mRNA export protein 33 (mep33), Schizosaccharomyces pombe [Q9USV4]

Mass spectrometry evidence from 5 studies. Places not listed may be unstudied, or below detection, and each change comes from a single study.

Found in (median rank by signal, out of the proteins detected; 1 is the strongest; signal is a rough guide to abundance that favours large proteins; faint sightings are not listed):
cultured cells — no. 1000 of 2400 (3 studies, 740 to 1000)

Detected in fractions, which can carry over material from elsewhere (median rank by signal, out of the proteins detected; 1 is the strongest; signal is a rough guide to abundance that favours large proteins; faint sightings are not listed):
cultured cells, culture medium — no. 320 of 2800 (1 study)

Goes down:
fission yeast p41-nmt1:slp1 cells grown in EMM; thiamine (3 h, slp1 repression) vs no thiamine (3 h): 1.5x (n=4)
fission yeast p41-nmt1:slp1 cells grown in EMM; thiamine (6 h, slp1 repression) vs 0 h: 1.6x (n=4)
Schizosaccharomyces pombe whole-cell lysates; phosphate-free medium for 4 h vs before starvation: 1.4x
Schizosaccharomyces pombe whole-cell lysates; phosphate-free medium for 8 h vs before starvation: 2.5x
Schizosaccharomyces pombe whole-cell lysates; phosphate-free medium for 12 h vs before starvation: 3x
Schizosaccharomyces pombe whole-cell lysates; phosphate-free medium for 24 h vs before starvation: 3.8x
culture medium of Schizosaccharomyces pombe cells grown in defined synthetic medium for 12 h; phosphate starvation for 12 h vs phosphate-replete medium: 1.9x (n=3)